# SmD3::HA co-immunoprecipitation from Drosophila melanogaster third-instar wing imaginal discs versus untagged control

SmD3 is one of the seven Sm proteins that form a ring on the U1, U2, U4 and U5 small nuclear RNAs, making it a core component of the spliceosomal snRNPs. HA-tagged SmD3 was expressed in the nubbin domain of larval wing discs, and anti-HA pull-downs from dissected discs were compared with pull-downs from discs expressing only the mRFP marker. Proteins enriched over the untagged control are candidate SmD3 partners.

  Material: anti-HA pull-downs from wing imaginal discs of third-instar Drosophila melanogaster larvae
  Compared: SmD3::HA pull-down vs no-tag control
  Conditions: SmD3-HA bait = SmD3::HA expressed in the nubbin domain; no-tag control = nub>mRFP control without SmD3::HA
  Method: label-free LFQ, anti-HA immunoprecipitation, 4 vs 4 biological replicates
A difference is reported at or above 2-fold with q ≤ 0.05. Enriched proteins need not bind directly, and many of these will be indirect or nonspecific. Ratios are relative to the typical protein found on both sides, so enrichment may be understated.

Of 432 proteins tested, 139 were enriched.

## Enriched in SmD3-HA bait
Gene name	Protein	Fold	Replicates agreeing
RpL8	Large ribosomal subunit protein uL2	90x	4/4
RpL36	Large ribosomal subunit protein eL36	42x	4/4
Brr2	U5 small nuclear ribonucleoprotein 200 kDa helicase	35x	4/4
SmB	Small nuclear ribonucleoprotein-associated protein B	34x	4/4
RpL32	Large ribosomal subunit protein eL32	32x	4/4
RpL10Ab	Large ribosomal subunit protein uL1	32x	4/4
RpL34a	Large ribosomal subunit protein eL34	31x	4/4
RpL30	Large ribosomal subunit protein eL30	30x	4/4
RpS9	Small ribosomal subunit protein uS4	30x	4/4
RpL18A	Large ribosomal subunit protein eL20	28x	4/4
snRNP-U1-70K	U1 small nuclear ribonucleoprotein 70 kDa	28x	4/4
RpL18	Large ribosomal subunit protein eL18	27x	4/4
SNRPG	Probable small nuclear ribonucleoprotein G	24x	4/4
lost	LD30155p	23x	4/4
RpL21	Large ribosomal subunit protein eL21	21x	4/4
pAbp	Polyadenylate-binding protein	20x	4/4
SmD2	Probable small nuclear ribonucleoprotein Sm D2	20x	4/4
Fib	rRNA 2'-O-methyltransferase fibrillarin	19x	4/4
RpL5	Large ribosomal subunit protein uL18	19x	4/4
eIF4G		19x	4/4
Prp8	Pre-mRNA-processing-splicing factor 8	18x	4/4
RpL7A	Large ribosomal subunit protein eL8	17x	4/4
RpL14	Large ribosomal subunit protein eL14	16x	4/4
lig	Protein lingerer	16x	4/4
tum	Rac GTPase-activating protein 1	16x	4/4
RpL7	Large ribosomal subunit protein uL30	16x	4/4
Klp61F	Kinesin-like protein Klp61F	15x	4/4
RpL3	Large ribosomal subunit protein uL3	15x	4/4
SmD1	Probable small nuclear ribonucleoprotein Sm D1	15x	4/4
RpS24	40S ribosomal protein S24	14x	4/4
Hsc70-4	Heat shock 70 kDa protein cognate 4	14x	4/4
bel/vas	ATP-dependent RNA helicase bel	14x	4/4
Prp19	Pre-mRNA-processing factor 19	14x	4/4
pav	Kinesin-like protein	13x	4/4
RpS26	Small ribosomal subunit protein eS26	13x	4/4
Hsp27	Heat shock protein 27	13x	4/4
RpS6	Small ribosomal subunit protein eS6	13x	4/4
rin	AT27578p	13x	4/4
zip	Zipper, isoform C	13x	4/4
RpL4	Large ribosomal subunit protein uL4	12x	4/4
snf	U1 small nuclear ribonucleoprotein A	12x	4/4
RpL13A	Large ribosomal subunit protein uL13	12x	4/4
Dmel\CG4849	116 kDa U5 small nuclear ribonucleoprotein component	12x	4/4
Top2	DNA topoisomerase 2	11x	4/4
Hsp23	Heat shock protein 23	11x	4/4
AGO2	Protein argonaute-2	11x	4/4
RpL35A	Large ribosomal subunit protein eL33	10x	4/4
RpL27	60S ribosomal protein L27	10x	4/4
Fmr1	Fragile X messenger ribonucleoprotein 1 homolog	10x	4/4
RpS11	Small ribosomal subunit protein uS17	10x	4/4
SmE	Probable small nuclear ribonucleoprotein E	9.7x	4/4
Msp300	Muscle-specific protein 300 kDa	9.6x	4/4
RpL26	GEO07453p1	9.5x	4/4
His2B	Histone H2B	9.3x	4/4
eIF3a	Eukaryotic translation initiation factor 3 subunit A	9.2x	4/4
Saf-B	Scaffold attachment factor B, isoform B	9.1x	4/4
Dmel\CG3436	U5 small nuclear ribonucleoprotein 40 kDa protein	8.8x	4/4
Hrb27C	Heterogeneous nuclear ribonucleoprotein 27C	8.6x	4/4
RpL6	Large ribosomal subunit protein eL6	8.6x	4/4
Pep	Zinc finger protein on ecdysone puffs	8.5x	4/4
lark	RNA-binding protein lark	8.2x	4/4
RpL11	Large ribosomal subunit protein uL5	8.1x	4/4
RpL13	Large ribosomal subunit protein eL13	8.1x	4/4
Dmel\CG5726	RE28271p	8.1x	4/4
Syp	Syncrip, isoform F	7.6x	4/4
Capr	Caprin homolog	7.5x	4/4
His3.3A	Histone H3	7.3x	4/4
Dmel\CG10139	GH05836p	7.2x	4/4
Smn	Survival motor neuron protein	7.1x	4/4
RpS2	Small ribosomal subunit protein uS5	6.7x	4/4
Dmel\CG10333	Probable ATP-dependent RNA helicase DDX23	6.7x	4/4
eEF1gamma	Elongation factor 1-gamma	6.7x	4/4
RpL22	Large ribosomal subunit protein eL22	6.7x	4/4
CNBP	CCHC-type zinc finger nucleic acid binding protein	6.6x	4/4
jar	Myosin heavy chain 95F	6.5x	4/4
Dmel\CG5787	LD23647p	6.5x	4/4
tral	Trailer hitch, isoform E	6.4x	4/4
GluProRS	Bifunctional glutamate/proline--tRNA ligase	6.3x	4/4
RpL27A	Large ribosomal subunit protein uL15	6.1x	4/4
U2A	Probable U2 small nuclear ribonucleoprotein A'	6.1x	4/4
RpL34b	Large ribosomal subunit protein eL34	6.1x	4/4
larp	La-related protein 1	6x	4/4
ncd	Protein claret segregational	5.6x	4/4
RpL10	Large ribosomal subunit protein uL16	5.6x	4/4
RpL15	Large ribosomal subunit protein eL15	5.5x	4/4
Mlc-c	Myosin-2 essential light chain	5.4x	4/4
rump	FI21236p1	5.3x	4/4
SmF	Small nuclear ribonucleoprotein F	5.3x	4/4
RpL17	Large ribosomal subunit protein uL22	5.3x	4/4
SmD3	Small nuclear ribonucleoprotein Sm D3	5.3x	4/4
Hsc70-3	Endoplasmic reticulum chaperone BiP	5.2x	4/4
eIF2gamma/Su(var)3-9	Eukaryotic translation initiation factor 2 subunit 3	5.1x	4/4
vig2	SD06613p	5x	4/4
eIF3i	Eukaryotic translation initiation factor 3 subunit I	5x	4/4
RpL19	Large ribosomal subunit protein eL19	5x	4/4
Sf3b3	Splicing factor 3B subunit 3	5x	4/4
Cdc5	Cell division cycle 5, isoform A	4.7x	4/4
SF2	LD40489p	4.6x	4/4
CG13096	Ribosomal L1 domain-containing protein CG13096	4.4x	4/4
CG5477	GH01011p	4.2x	4/4
His1	Histone H1	4.2x	4/4
RpL24	Large ribosomal subunit protein eL24	4.1x	4/4
RpL36A	IP17351p	3.9x	4/4
RpS8	Small ribosomal subunit protein eS8	3.8x	4/4
Bx42	Puff-specific protein Bx42	3.8x	4/4
eIF4A/CG7483	Eukaryotic initiation factor 4A	3.7x	4/4
Nap1	LD21576p	3.5x	4/4
baf	Barrier-to-autointegration factor	3.5x	4/4
sqd	RNA-binding protein squid	3.5x	4/4
RpS3A	Small ribosomal subunit protein eS1	3.3x	4/4
bor	ATPase family AAA domain-containing protein 3A homolog	3.2x	4/4
eEF1beta	Probable elongation factor 1-beta	3.1x	4/4
alt	Aluminum tubes, isoform A	3.1x	4/4
IleRS	Isoleucine--tRNA ligase, cytoplasmic	3x	4/4
nop5	Nucleolar protein 58	3x	4/4
Gapdh2	Glyceraldehyde-3-phosphate dehydrogenase 2	2.7x	4/4
RpS14b/RpS14a	Small ribosomal subunit protein uS11B	2.7x	4/4
DmRH5	RNA helicase	2.7x	4/4
me31B	ATP-dependent RNA helicase me31b	2.7x	4/4
Nop60B	H/ACA ribonucleoprotein complex subunit 4	2.6x	4/4
Sdb	SAXO downstream of blistered	2.6x	4/4
holn1	CD2 antigen cytoplasmic tail-binding protein 2 homolog	2.5x	4/4
yps	LD37574p	2.5x	4/4
Non1	Nucleolar GTP-binding protein 1	2.5x	4/4
RpS13	Small ribosomal subunit protein uS15	2.4x	4/4
NAT1	Eukaryotic translation initiation factor 4 gamma 2	2.4x	4/4
betaTub56D/betaTub85D/betaTub60D	Tubulin beta-1 chain	2.3x	4/4
Dmel\CG9775	RE74585p	2.3x	4/4
Rack1	Small ribosomal subunit protein RACK1	2.3x	4/4
Sf3b1	Splicing factor 3B subunit 1	2.2x	4/4
Imp	IGF-II mRNA-binding protein	2.2x	4/4
Sf3b2	LD45152p	2.2x	4/4
Nop56	Nucleolar protein 56	2.2x	4/4
RpL35	Large ribosomal subunit protein uL29	2.2x	4/4
LSm7	U6 snRNA-associated Sm-like protein LSm7	2.2x	4/4
coil	Coilin	2.2x	4/4
RpL23A	FI01658p	2.2x	4/4
Prp3	Precursor RNA processing 3, isoform A	2.1x	4/4
Patr-1	Protein associated with topo II related - 1, isoform A	2.1x	4/4

Other Sm ring proteins (SmB, SmD1, SmD2, SmG), U1 snRNP 70K and the U5 snRNP core components Brr2 and Prp8 are strongly enriched with the bait. Many ribosomal proteins sit near the top, and with an RNA-binding bait such co-enrichment may reflect RNA-bridged or nonspecific capture, so it need not mean a direct interaction.